## Zfp980 (Zinc finger protein 980) in Mus musculus

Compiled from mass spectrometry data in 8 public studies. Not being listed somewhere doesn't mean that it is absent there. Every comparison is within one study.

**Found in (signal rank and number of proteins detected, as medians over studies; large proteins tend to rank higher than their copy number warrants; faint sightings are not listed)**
- gastruloids [no. 1900 of 5000 (1 study)]
- embryonic stem cells [no. 3000 of 5300 (3 studies, 1000 to 3400)]
- pluripotent stem cells [no. 3600 of 7000 (1 study)]
- CGR8 cells [no. 3800 of 6000 (1 study)]

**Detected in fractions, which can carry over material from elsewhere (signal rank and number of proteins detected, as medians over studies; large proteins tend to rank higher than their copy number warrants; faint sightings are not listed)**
- embryonic stem cells, chromatin [no. 1600 of 7900 (1 study)]

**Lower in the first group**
- mouse embryonic stem cell-derived gastruloids; 48 h vs 0 h: 1.9-fold (n=3)
- mouse embryonic stem cell-derived gastruloids; 72 h vs 0 h: 2.8-fold (n=3)
- mouse embryonic stem cell-derived gastruloids; 96 h vs 0 h: 7.1-fold (n=3)
- mouse embryonic stem cell-derived gastruloids; 120 h vs 0 h: 14-fold (n=3)

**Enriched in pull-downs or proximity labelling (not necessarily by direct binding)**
- streptavidin pull-downs from mouse embryonic stem cells; mTurbo-RBM7 (10 min biotin) vs untagged cells (10 min biotin): 3.4-fold (n=3)